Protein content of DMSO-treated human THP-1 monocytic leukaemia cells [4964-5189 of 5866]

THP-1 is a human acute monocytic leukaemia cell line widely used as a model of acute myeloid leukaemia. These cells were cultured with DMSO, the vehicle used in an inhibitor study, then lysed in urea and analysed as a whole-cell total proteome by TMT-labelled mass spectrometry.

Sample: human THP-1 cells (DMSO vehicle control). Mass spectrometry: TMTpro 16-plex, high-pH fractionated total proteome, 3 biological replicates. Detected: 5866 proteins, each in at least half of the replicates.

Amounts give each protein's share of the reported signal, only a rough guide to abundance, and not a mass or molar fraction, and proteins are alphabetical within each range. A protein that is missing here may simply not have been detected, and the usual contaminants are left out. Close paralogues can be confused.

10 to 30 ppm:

| symbol | description |
| --- | --- |
| ABCC4 | ATP-binding cassette sub-family C member 4 |
| AGO3 | Protein argonaute-3 |
| AIFM2 | Ferroptosis suppressor protein 1 |
| AKAP10 | A-kinase anchor protein 10, mitochondrial |
| ANAPC10 | Anaphase-promoting complex subunit 10 |
| ANKRD13D | Ankyrin repeat domain-containing protein 13D |
| ANO10 | Anoctamin-10 |
| AP1S1 | AP-1 complex subunit sigma-1A |
| AP4B1 | AP-4 complex subunit beta-1 |
| APOL2 | Apolipoprotein L2 |
| APOO | MICOS complex subunit MIC26 |
| ARID4A | AT-rich interactive domain-containing protein 4A |
| ARIH2 | E3 ubiquitin-protein ligase ARIH2 |
| ARSA | Arylsulfatase A |
| ASPM | Abnormal spindle-like microcephaly-associated protein |
| ATP2C1 | Calcium-transporting ATPase type 2C member 1 |
| ATRIP | ATR-interacting protein |
| ATXN7L3 | Ataxin-7-like protein 3 |
| B3GALT6 | Beta-1,3-galactosyltransferase 6 |
| B4GALT3 | Beta-1,4-galactosyltransferase 3 |
| BCAR1 | Breast cancer anti-estrogen resistance protein 1 |
| BCS1L | Mitochondrial chaperone BCS1 |
| BNIP2 | BCL2/adenovirus E1B 19 kDa protein-interacting protein 2 |
| BRMS1L | Breast cancer metastasis-suppressor 1-like protein |
| BTRC | F-box/WD repeat-containing protein 1A |
| C6orf47 | Uncharacterized protein C6orf47 |
| CAMK1D | Calcium/calmodulin-dependent protein kinase type 1D |
| CAPN15 | Calpain-15 |
| CBLL1 | E3 ubiquitin-protein ligase Hakai |
| CCDC9 | Coiled-coil domain-containing protein 9 |
| CCM2 | Cerebral cavernous malformations 2 protein |
| CDAN1 | Codanin-1 |
| CDC7 | Cell division cycle 7-related protein kinase |
| CDK2AP1 | Cyclin-dependent kinase 2-associated protein 1 |
| CDT1 | DNA replication factor Cdt1 |
| CENPI | Centromere protein I |
| CENPO | Centromere protein O |
| CEP192 | Centrosomal protein of 192 kDa |
| CEP76 | Centrosomal protein of 76 kDa |
| CFD | Complement factor D |
| CHFR | E3 ubiquitin-protein ligase CHFR |
| CHM | Rab proteins geranylgeranyltransferase component A 1 |
| CLCN7 | H(+)/Cl(-) exchange transporter 7 |
| CLGN | Calmegin |
| CNK3/IPCEF1 | CNK3/IPCEF1 fusion protein |
| CNOT8 | CCR4-NOT transcription complex subunit 8 |
| COMMD1 | COMM domain-containing protein 1 |
| COQ6 | Ubiquinone biosynthesis monooxygenase COQ6, mitochondrial |
| CORO2A | Coronin-2A |
| COX7A2L | Cytochrome c oxidase subunit 7A2-like, mitochondrial |
| CRTC1 | CREB-regulated transcription coactivator 1 |
| CTSL | Procathepsin L |
| CUEDC2 | CUE domain-containing protein 2 |
| DAG1 | Dystroglycan 1 |
| DCAF12 | DDB1- and CUL4-associated factor 12 |
| DDHD1 | Phospholipase DDHD1 |
| DEGS1 | Sphingolipid delta(4)-desaturase DES1 |
| DENND1A | DENN domain-containing protein 1A |
| DEPDC5 | GATOR1 complex protein DEPDC5 |
| DERPC | Decreased expression in renal and prostate cancer protein |
| DHX34 | Probable ATP-dependent RNA helicase DHX34 |
| DHX57 | Putative ATP-dependent RNA helicase DHX57 |
| DLGAP4 | Disks large-associated protein 4 |
| DNASE2 | Deoxyribonuclease-2-alpha |
| DROSHA | Ribonuclease 3 |
| DSC2 | Desmocollin-2 |
| DTNBP1 | Dysbindin |
| E2F8 | Transcription factor E2F8 |
| EEF1A2 | Elongation factor 1-alpha 2 |
| EEF1AKMT2 | EEF1A lysine methyltransferase 2 |
| EEIG2 | EEIG family member 2 |
| ERC1 | ELKS/Rab6-interacting/CAST family member 1 |
| ERO1B | ERO1-like protein beta |
| ESRRA | Steroid hormone receptor ERR1 |
| EXOSC1 | Exosome complex component CSL4 |
| FAM76B | Protein FAM76B |
| FASTKD3 | FAST kinase domain-containing protein 3, mitochondrial |
| FBN2 | Fibrillin-2 |
| FBXO28 | F-box only protein 28 |
| FCHO1 | F-BAR domain only protein 1 |
| FDX1 | Adrenodoxin, mitochondrial |
| FIRRM | FIGNL1-interacting regulator of recombination and mitosis |
| FOXO3 | Forkhead box protein O3 |
| GALC | Galactocerebrosidase |
| GFER | FAD-linked sulfhydryl oxidase ALR |
| GIPC1 | PDZ domain-containing protein GIPC1 |
| GK2 | Glycerol kinase 2 |
| GLRX5 | Glutaredoxin-related protein 5, mitochondrial |
| GNAI1 | Guanine nucleotide-binding protein G(i) subunit alpha-1 |
| GPBP1 | Vasculin |
| GSPT2 | Eukaryotic peptide chain release factor GTP-binding subunit ERF3B |
| H2AC25 | Histone H2A type 3 |
| HASPIN | Serine/threonine-protein kinase haspin |
| HDAC4 | Histone deacetylase 4 |
| HLX | H2.0-like homeobox protein |
| HMGXB4 | HMG domain-containing protein 4 |
| HMOX1 | Heme oxygenase 1 |
| HSD17B7 | 3-keto-steroid reductase/17-beta-hydroxysteroid dehydrogenase 7 |
| HYPK | Huntingtin-interacting protein K |
| KAT6A | Histone acetyltransferase KAT6A |
| KBTBD11 | Kelch repeat and BTB domain-containing protein 11 |
| KCTD9 | BTB/POZ domain-containing protein KCTD9 |
| KDM5B | Lysine-specific demethylase 5B |
| KDM5C | Lysine-specific demethylase 5C |
| KIF21A | Kinesin-like protein KIF21A |
| KLC2 | Kinesin light chain 2 |
| KLHDC3 | Kelch domain-containing protein 3 |
| KLHL36 | Kelch-like protein 36 |
| KMT5C | Histone-lysine N-methyltransferase KMT5C |
| L3MBTL2 | Lethal(3)malignant brain tumor-like protein 2 |
| LCMT2 | tRNA wybutosine-synthesizing protein 4 |
| LDB1 | LIM domain-binding protein 1 |
| LPCAT4 | Lysophospholipid acyltransferase LPCAT4 |
| MAEA | E3 ubiquitin-protein transferase MAEA |
| MAGT1 | Dolichyl-diphosphooligosaccharide--protein glycosyltransferase subunit MAGT1 |
| MAP3K1 | Mitogen-activated protein kinase kinase kinase 1 |
| MAPK7 | Mitogen-activated protein kinase 7 |
| MARK3 | MAP/microtubule affinity-regulating kinase 3 |
| MEA1 | Male-enhanced antigen 1 |
| MED27 | Mediator of RNA polymerase II transcription subunit 27 |
| Mgu | Uroporphyrinogen-III synthase |
| MICU2 | Calcium uptake protein 2, mitochondrial |
| MINPP1 | Multiple inositol polyphosphate phosphatase 1 |
| MLKL | Mixed lineage kinase domain-like protein |
| MRPL21 | Large ribosomal subunit protein bL21m |
| MRPL23 | Large ribosomal subunit protein uL23m |
| MRPL32 | Large ribosomal subunit protein bL32m |
| MRPL35 | Large ribosomal subunit protein bL35m |
| MRPS12 | Small ribosomal subunit protein uS12m |
| MSI2 | RNA-binding protein Musashi homolog 2 |
| MTA3 | Metastasis-associated protein MTA3 |
| MYBL2 | Myb-related protein B |
| MYH14 | Myosin-14 |
| MYO19 | Unconventional myosin-XIX |
| NAB1 | NGFI-A-binding protein 1 |
| NAIP | Baculoviral IAP repeat-containing protein 1 |
| NCS1 | Neuronal calcium sensor 1 |
| NDRG2 | Protein NDRG2 |
| NDUFB9 | NADH dehydrogenase [ubiquinone] 1 beta subcomplex subunit 9 |
| NEK3 | Serine/threonine-protein kinase Nek3 |
| NET1 | Neuroepithelial cell-transforming gene 1 protein |
| NOMO1 | BOS complex subunit NOMO1 |
| NOP53 | Ribosome biogenesis protein NOP53 |
| NPAT | Protein NPAT |
| NXT1 | NTF2-related export protein 1 |
| OSBPL11 | Oxysterol-binding protein-related protein 11 |
| OXNAD1 | Oxidoreductase NAD-binding domain-containing protein 1 |
| OXSM | 3-oxoacyl-[acyl-carrier-protein] synthase, mitochondrial |
| PARG | Poly(ADP-ribose) glycohydrolase |
| PARL | Presenilin-associated rhomboid-like protein, mitochondrial |
| PEF1 | Peflin |
| PEPD | Xaa-Pro dipeptidase |
| PHF2 | Lysine-specific demethylase PHF2 |
| PIAS4 | E3 SUMO-protein ligase PIAS4 |
| PIGG | GPI ethanolamine phosphate transferase 2, catalytic subunit |
| PJA2 | E3 ubiquitin-protein ligase Praja-2 |
| PKN3 | Serine/threonine-protein kinase N3 |
| PLEKHA2 | Pleckstrin homology domain-containing family A member 2 |
| PLS1 | Plastin-1 |
| POGLUT1 | Protein O-glucosyltransferase 1 |
| POLR2H | DNA-directed RNA polymerases I, II, and III subunit RPABC3 |
| POLR3H | DNA-directed RNA polymerase III subunit RPC8 |
| POP4 | Ribonuclease P protein subunit p29 |
| PPP3CC | Serine/threonine-protein phosphatase 2B catalytic subunit gamma isoform |
| PRAG1 | Inactive tyrosine-protein kinase PRAG1 |
| PRMT6 | Protein arginine N-methyltransferase 6 |
| PTPRA | Receptor-type tyrosine-protein phosphatase alpha |
| PTPRK | Receptor-type tyrosine-protein phosphatase kappa |
| QPCTL | Glutaminyl-peptide cyclotransferase-like protein |
| QSOX1 | Sulfhydryl oxidase 1 |
| R3HCC1 | R3H and coiled-coil domain-containing protein 1 |
| RALGAPA1 | Ral GTPase-activating protein subunit alpha-1 |
| RBM23 | Probable RNA-binding protein 23 |
| RIC1 | Guanine nucleotide exchange factor subunit RIC1 |
| RNASE2 | Non-secretory ribonuclease |
| SAMD9L | Sterile alpha motif domain-containing protein 9-like |
| SERPINF1 | Pigment epithelium-derived factor |
| SHARPIN | Sharpin |
| SIMC1 | SUMO-interacting motif-containing protein 1 |
| SLC35F2 | Solute carrier family 35 member F2 |
| SLC39A7 | Zinc transporter SLC39A7 |
| SPOP | Speckle-type POZ protein |
| SPRYD7 | SPRY domain-containing protein 7 |
| STRADA | STE20-related kinase adapter protein alpha |
| STXBP5 | Syntaxin-binding protein 5 |
| TADA1 | Transcriptional adapter 1 |
| TANK | TRAF family member-associated NF-kappa-B activator |
| TAX1BP3 | Tax1-binding protein 3 |
| TBCK | TBC domain-containing protein kinase-like protein |
| TDRD3 | Tudor domain-containing protein 3 |
| TENT5A | Terminal nucleotidyltransferase 5A |
| TMEM259 | Membralin |
| TNFAIP8L2 | Tumor necrosis factor alpha-induced protein 8-like protein 2 |
| TNRC6B | Trinucleotide repeat-containing gene 6B protein |
| TOR2A | Torsin-2A |
| TPRN | Taperin |
| TRAPPC13 | Trafficking protein particle complex subunit 13 |
| TREX1 | Three-prime repair exonuclease 1 |
| TRIM5 | Tripartite motif-containing protein 5 |
| TRIM65 | E3 ubiquitin-protein ligase TRIM65 |
| TSR2 | Pre-rRNA-processing protein TSR2 homolog |
| TSSC4 | U5 small nuclear ribonucleoprotein TSSC4 |
| TWNK | Twinkle mtDNA helicase |
| UBE2D1 | Ubiquitin-conjugating enzyme E2 D1 |
| UBE2G2 | Ubiquitin-conjugating enzyme E2 G2 |
| UFSP2 | Ufm1-specific protease 2 |
| USP32 | Ubiquitin carboxyl-terminal hydrolase 32 |
| VPS13A | Intermembrane lipid transfer protein VPS13A |
| VPS72 | Vacuolar protein sorting-associated protein 72 homolog |
| VRK3 | Serine/threonine-protein kinase VRK3 |
| WDSUB1 | WD repeat, SAM and U-box domain-containing protein 1 |
| WRAP73 | WD repeat-containing protein WRAP73 |
| YOD1 | Ubiquitin thioesterase OTU1 |
| ZBTB1 | Zinc finger and BTB domain-containing protein 1 |
| ZCCHC17 | Zinc finger CCHC domain-containing protein 17 |
| ZFX | Zinc finger X-chromosomal protein |
| ZFYVE27 | Protrudin |
| ZHX1 | Zinc fingers and homeoboxes protein 1 |
| ZMIZ1 | Zinc finger MIZ domain-containing protein 1 |
| ZNF274 | Neurotrophin receptor-interacting factor homolog |
| ZNF292 | Zinc finger protein 292 |
| ZNF346 | Zinc finger protein 346 |
| ZNF521 | Zinc finger protein 521 |
| ZNF574 | Zinc finger protein 574 |
| ZNFX1 | NFX1-type zinc finger-containing protein 1 |
| ZNHIT3 | Zinc finger HIT domain-containing protein 3 |